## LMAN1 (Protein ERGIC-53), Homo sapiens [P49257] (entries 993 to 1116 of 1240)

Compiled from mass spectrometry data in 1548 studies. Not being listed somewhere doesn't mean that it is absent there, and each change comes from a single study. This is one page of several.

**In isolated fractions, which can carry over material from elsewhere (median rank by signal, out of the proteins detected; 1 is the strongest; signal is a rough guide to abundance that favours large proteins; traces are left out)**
- iPSC-derived cardiac fibroblast matrix, decellularized extracellular matrix — #1200 of 5700 (1 study)
- hippocampus, lysis buffer extract — #1100 of 4300 (1 study)
- BLaER1 cells, chromatin — #1200 of 4800 (1 study)
- BEAS-2B cells, cytoplasm — #1100 of 3800 (1 study)
- ASC52telo cells, extracellular vesicles — #1100 of 3700 (1 study)

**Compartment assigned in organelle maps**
- endoplasmic reticulum — MRC-5 cells, fibroblasts, THP-1 cells
- Golgi apparatus, including endosome and lysosome — HCC827 cells, MCF7 cells, NCI-H322 cells

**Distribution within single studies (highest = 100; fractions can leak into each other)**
- thyroid cancer cells 100, bone cancer cell lines 84, central nervous system cancer cell lines 83, soft tissue cancer cell lines 80, down to haematopoietic and lymphoid cancer cell lines 41
- hCMEC/D3 cells crude membranes 100, hCMEC/D3 cells plasma membrane 76, HBMEC/ciB cells crude membranes 56, HBMEC/ciB cells plasma membrane 37
- HCC1569 cells 100, BT-549 cells 60, HCC70 cells 50, SK-BR-3 cells 45, down to HCC1954 cells 33
- HCC38 cells 100, SUM149PT cells 59, HCC1419 cells 52, T47D cells 49, down to MCF7 cells 38
- SUM185PE cells 100, HCC2157 cells 54, BT-549 cells 41, MDA-MB-231 cells 41, down to HCC1937 cells 31
- hepatocytes 100, hepatic stellate cells 27, Kupffer cells 16, liver sinusoidal endothelial cells 11
- foreskin fibroblasts 100, embryoid bodies 55, induced pluripotent stem cells 55
- induced pluripotent stem cells 100, HT-29 cells 85, RKO cells 15
- foreskin fibroblasts 100, embryoid bodies 64, embryonic stem cells 55
- BV-173 cells cell surface 100, SUP-B15 cells cell surface 64, TOM-1 cells cell surface 57, EBV B lymphoblastoid cells cell surface 41, down to KOPN-8 cells cell surface 1
- HL-60 cells 100, ME-1 cells 42, PLB-985 cells 41, Kasumi-1 cells 40, down to OCI-AML5 cells 15
- G-361 cells 100, RPMI-7951 cells 67, SK-MEL-3 cells 56, A375 cells 46, down to SK-MEL-1 cells 37
- TT cells 100, KYSE-270 cells 55, COR-L24 cells 54, SU.86.86 cells 50
- iPSC-derived endothelial cells 100, HUVEC 54, induced pluripotent stem cells 35
- fractions of trophectoderm stem cells: nanovesicles 100, whole 40, extracellular vesicles 28
- SK-N-AS cells 100, Jurkat cells 94, HEK293T cells 60, CAL-33 cells 41
- U2OS cells 100, RPE1 cells 85, HEK293T cells 62, HCT116 cells 52
- HepG2 cells 100, PLC/PRF/5 cells 100, Huh7 cells 75, SNU-182 cells 74, down to PH5CH hepatocytes 26
- A431 cells 100, Jurkat cells 97, NCI-H2030 cells 92, LPS141 cells 90, down to MCF7 cells 42
- MM.1S cells extracellular vesicles 100, U266 cells extracellular vesicles 17, H929 cells extracellular vesicles 5
- HPAC cells 100, MIA PaCa-2 cells 80, Panc 10.05 cells 51, PANC-1 cells 38, down to SW1990 cells 31
- HepG2 cells 100, LNCaP cells 94, Jurkat cells 72, U2OS cells 65, down to RKO cells 18
- HepG2 cells 100, PLC/PRF/5 cells 100, Huh7 cells 75, SNU-182 cells 74, down to PH5CM-LTb1 cells 17
- OVSAHO cells 100, JHOC-5 cells 68, A2780 cells 61, SK-OV-3 cells 61, down to IGROV1 cells 36
- NOMO-1 cells 100, K562 cells 69, MOLM-16 cells 45
- MCF10A cells 100, BT-549 cells 66, MDA-MB-231 cells 42
- fractions of HEK293T cells: REEP5-positive ER membrane vesicles 100, microsomes 19, whole 4
- fractions of HEK293T cells: SEC61b-positive ER membrane vesicles 100, microsomes 25, whole 7
- fractions of MDA-MB-231 cells: large extracellular vesicles 100, motile vesicles 99, blebbisomes 46, small extracellular vesicles 17

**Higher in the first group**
- 6 Gy irradiation (48 h) vs untreated, in PBRM1 knockout cells, in human 1BR3-hTERT immortalized fibroblasts: 1.4× (n=2)
- Crohn's disease affected area vs control, in ascending colon biopsies from pediatric patients: 2× (n=32)
- ulcerative colitis affected area vs control, in ascending colon biopsies from pediatric patients: 2.4× (n=30)
- Crohn's disease affected area vs non-affected area, in ascending colon biopsies from pediatric patients: 1.7× (n=32)
- ulcerative colitis affected area vs non-affected area, in ascending colon biopsies from pediatric patients: 2.5× (n=9)
- osteogenic induction for 14 days vs growth medium (day 0), mock control cells, in human ASC/TERT1 adipose-derived mesenchymal stem cells carrying an empty vector: 1.7× (n=3)
- EBV infection (14 days) vs uninfected, in primary B cells isolated from human peripheral blood and cultured: 1.9× (n=3)
- EBV infection (28 days) vs uninfected, in primary B cells isolated from human peripheral blood and cultured: 2.1× (n=3)
- ARDS vs healthy control, in sorted CD14++CD16- classical blood monocytes of adults: 2× (n=4)
- adipogenic differentiation (14 days) vs undifferentiated, in human bone marrow-derived mesenchymal stromal cells expanded in culture: 1.8× (n=5)
- 96 h after BCR stimulation vs before stimulation, in primary chronic lymphocytic leukemia B cells from peripheral blood of patients, cultured ex vivo: 1.6× (n=6)
- inflamed Crohn's disease vs non-IBD control, in colon mucosa from surgical resections of humans: 1.7× (n=8)
- Torin plus ATR inhibitor vs Torin alone, in cultured human cells (FamC set): 1.3× (n=4)
- STM METTL3 inhibitor vs DMSO, in secreted proteins in conditioned medium of cultured human cells: 1.5× (n=4)
- embryoid body differentiation vs undifferentiated stem cells, in embryoid bodies differentiated from human H9 embryonic stem cells vs human H9 embryonic stem cells: 1.5× (n=3)
- Barrett's esophagus vs normal esophagus, in esophageal biopsies from humans: 5× (n=5)
- BRG1 knockout after 8 months vs early time point, in human HCT116 colorectal cancer cells: 2.5× (n=2)
- MRPS27 knockout vs wild type, in human HEK293 cells: 1.6× (n=4)
- ATP5F1B knockout vs wild type, in human HEK293 cells: 1.6× (n=3)
- chronic heat stress 39 °C for 4 days vs 37 °C, Hsp90α knockout, in human HEK293T cells: 1.5× (n=3)
- DMAC1 knockout vs wild type, in human HEK293T cells: 1.9× (n=3)
- TIMMDC1 knockout vs wild type, in human HEK293T cells: 1.7× (n=3)
- testosterone, follistatin and myokine cocktail combined vs untreated, in human embryonic stem cell-derived skeletal muscle myotubes (GENEA016 line) differentiated in culture: 1.5× (n=3)
- RSL3 vs vehicle (DMSO), in human HT-1080 fibrosarcoma cells: 1.4× (n=3)
- day 7 vs day 0 of differentiation, in human imBMEP-A immortalized bone marrow erythroid progenitor cells: 1.6× (n=8)
- PHLDA1 silencing vs control shRNA, in human IMR-32 neuroblastoma cells stably transduced with shRNA lentivirus: 1.7× (n=5)
- induced hepatocytes vs iPSCs, both control, in induced hepatocytes differentiated from human iPSCs in culture vs human induced pluripotent stem cells: 3.4× (n=5)
- day 2 vs day 0 of neuronal differentiation, in H9 human embryonic stem cells differentiating into induced neurons by NGN2 induction: 1.4× (n=2)
- day 4 vs day 0 of neuronal differentiation, in H9 human embryonic stem cells differentiating into induced neurons by NGN2 induction: 1.5× (n=2)
- day 6 vs day 0 of neuronal differentiation, in H9 human embryonic stem cells differentiating into induced neurons by NGN2 induction: 1.5× (n=2)
- day 8 vs day 0 of neuronal differentiation, in H9 human embryonic stem cells differentiating into induced neurons by NGN2 induction: 1.5× (n=2); this study has 6 more such comparisons
- 9 days of differentiation vs undifferentiated iPSCs, in human iPSC-derived NGN2-induced glial-free excitatory neurons (igNeurons) differentiated from iPSCs: 1.8× (n=3)
- day 40 neurons vs undifferentiated iPSCs, in human iPSC-derived NGN2-induced glial-free excitatory neurons (igNeurons) differentiated from iPSCs: 1.7× (n=3)
- day 7 of neuronal induction vs undifferentiated iPSCs, in human iPSC-derived cells carrying doxycycline-inducible NGN2, cultured feeder-free: 1.7× (n=3)
- day 14 of neuronal induction vs undifferentiated iPSCs, in human iPSC-derived cells carrying doxycycline-inducible NGN2, cultured feeder-free: 1.9× (n=3)
- aneurysm tissue without thrombus vs control aorta, in infrarenal abdominal aorta tissue from human adults: 2.2× (n=5)
- Crohn's disease vs healthy control, in intestinal biopsies (ileum or colon) from newly diagnosed, treatment-naive patients and healthy controls: 2.7× (n=67)
- JC polyomavirus infection (day 28) vs mock infection, in small extracellular vesicles from the supernatant of human iPSC-derived astrocytes: 2.2× (n=4)
- TNFα and IL-1β stimulation (14 days) vs unstimulated, in small extracellular vesicles from the supernatant of human iPSC-derived astrocytes: 3.1× (n=5)
- iPSC-derived endothelial cells (day 21) vs undifferentiated iPSCs, in human iPSC-derived endothelial cells vs human induced pluripotent stem cells: 2.7× (n=3)
- day 17 of differentiation vs day 0, in human induced pluripotent stem cells differentiated into keratinocytes in culture: 2.5× (n=5)
- day 4 of differentiation vs day 0 iPSCs, in human Ff-I01 iPSCs differentiated into hepatocyte-like cells in 2D culture: 2.3× (n=2)
- day 7 of differentiation vs day 0 iPSCs, in human Ff-I01 iPSCs differentiated into hepatocyte-like cells in 2D culture: 2.2× (n=3)
- day 9 of differentiation vs day 0 iPSCs, in human Ff-I01 iPSCs differentiated into hepatocyte-like cells in 2D culture: 1.9× (n=3)
- day 11 of differentiation vs day 0 iPSCs, in human Ff-I01 iPSCs differentiated into hepatocyte-like cells in 2D culture: 2.4× (n=3); this study has 3 more such comparisons
- CTL019 CAR-T cells (3 days) vs no CAR-T cells, non-targeting control, in human JeKo-1 mantle cell lymphoma cells with CRISPR activation: 1.6× (n=3)
- PMA vs untreated, in SNORD98-inactivated cells, in human K562 cells with SNORD98 gene inactivated: 1.6× (n=4)
- PMA vs untreated, in SNORD91A-inactivated cells, in human K562 cells with SNORD91A gene inactivated: 1.6× (n=4)
- ATP6V1E1 knockdown vs non-targeting control, in lysosomes isolated by Lyso-IP from human K562 CRISPRi cells (total lysosomal extract): 2.3× (n=3)
- differentiation day 3 (72 h) vs proliferating myoblasts (day -1), in immortalized human KM155C25 skeletal muscle satellite cells: 1.4× (n=3)
- differentiation day 4 (96 h) vs proliferating myoblasts (day -1), in immortalized human KM155C25 skeletal muscle satellite cells: 1.5× (n=3)
- RUNX1 depletion vs control, in RNA-crosslinked protein interphase (OOPS) from human KU812 cells: 1.4× (n=3)
- hepatocellular carcinoma vs intrahepatic cholangiocarcinoma on normal liver, in fresh-frozen tumour tissue from patients with liver or bile duct cancers: 1.7× (n=6)
- LNCaP prostate cancer cells vs benign RWPE-1 cells, both in MEM, in human LNCaP prostate cancer cells vs human RWPE-1 benign prostate epithelial cells: 2.2× (n=3)
- 10 nM R1881 vs ethanol vehicle, in human LNCaP cells grown in charcoal-stripped serum medium: 2.2× (n=3)
- compound T (48 h) vs DMSO, in human LNCaP cells: 2× (n=3)
- lung tumor vs normal tumor-adjacent tissue, in lung tissue of non-small cell lung cancer patients: 1.5× (n=25)
- TGF-β1 vs untreated, in conditioned medium of human LX-2 hepatic stellate cell line: 1.5× (n=4)
- TGF-β1 (10 days) vs untreated, in human MCF10A cells: 2× (n=2)
- hypoxia (1% O2) vs normoxia, in mitochondria isolated from human MCF-7 cells: 2.6×
- STARD7 shRNA knockdown vs control shRNA, in human MCF7 breast cancer cells: 1.6× (n=3)
- palbociclib (7 days) vs DMSO, in serum-containing medium, in human MDA-MB-231 breast cancer cells: 1.3× (n=2)
- palbociclib (7 days) vs DMSO, serum-free medium for the last 24 h, in human MDA-MB-231 breast cancer cells: 1.4× (n=3)
- CPYPP (10 µM, 24 h) vs untreated, in human MDA-MB-435 cells: 3× (n=2)
- PMA vs untreated, in human MO3.13 oligodendroglial cell line: 1.5× (n=3)
- SETDB1 knockdown vs control siRNA, both with TGFb1, in conditioned medium of immortalized Duchenne muscular dystrophy human myotubes: 4.3× (n=3)
- doxycycline-induced CDS2 knockout vs DMSO vehicle, in human OMM2.5 uveal melanoma cells expressing Cas9 with a doxycycline-inducible CDS2 sgRNA: 1.4× (n=3)
- day 59 duct-like organoids vs day 13 pancreatic progenitors, in pancreatic cells differentiated in vitro from human embryonic stem cell line HUES8: 2× (n=3)
- PC3 prostate cancer cells vs benign RWPE-1 cells, both in MEM, in human PC3 prostate cancer cells vs human RWPE-1 benign prostate epithelial cells: 3.2× (n=3)
- compound T (48 h) vs DMSO, in human PC3 cells: 1.8× (n=3)
- day 18 vs day 0 of neuronal induction, 3D culture, in human ReNcell neural stem cells differentiated into neurons: 1.6× (n=2)
- 10 µM TBBPA vs DMSO (8 days), in in vitro differentiated human SGBS adipocytes: 1.6× (n=4)
- retinoic acid in 10% FBS for 6 days vs undifferentiated, in human SH-SY5Y neuroblastoma cells: 3.9× (n=3)
- retinoic acid then retinoic acid plus TPA in 10% FBS for 6 days vs undifferentiated, in human SH-SY5Y neuroblastoma cells: 2.8× (n=3)
- retinoic acid in 3% FBS for 6 days vs undifferentiated, in human SH-SY5Y neuroblastoma cells: 2× (n=3)
- differentiation for 10 days vs undifferentiated, wild type, in human SH-SY5Y neuroblastoma cells: 1.7× (n=3)
- 2 days after wounding vs 1 day after wounding, in full-thickness skin biopsies from leg wounds of healthy older adults: 1.4× (n=14)
- 7 days after wounding vs 1 day after wounding, in full-thickness skin biopsies from leg wounds of healthy older adults: 1.5× (n=14)
- 4 days vs 0 min of differentiation, in human pluripotent stem cells differentiating into cerebral organoids: 1.4× (n=4)
- 8 days vs 0 min of differentiation, in human pluripotent stem cells differentiating into cerebral organoids: 1.4× (n=4)
- FB23-2 (8 µM, 24 h) vs DMSO, in patient-derived SU-DIPGXIII diffuse midline glioma cells: 2× (n=3)
- acidic pH 6.4 vs pH 7.4, both in hypoxia, in human SW1222 colorectal cancer cells: 1.6× (n=3)
- chronic vs acute stimulation at day 8, in in vitro stimulated primary human T cells: 1.9× (n=3)
- 20 nm ammonium gold nanoparticles (15 µg/mL, 24 h) vs untreated, in undifferentiated human THP-1 monocytic cells: 1.5× (n=3)
- Semliki Forest virus infection vs mock, in human THP-1 cells: 1.5× (n=4)
- MVA infection (12 h) vs mock-infected (12 h), in PMA-differentiated human THP-1 macrophages: 1.3× (n=2)
- DON plus prostratin vs untreated, in human U1 promonocytic cells latently infected with HIV-1: 1.3× (n=3)
- CPSF6 knockdown vs non-silencing control, both at 37 °C, in human U-2 OS osteosarcoma cells: 1.6× (n=4)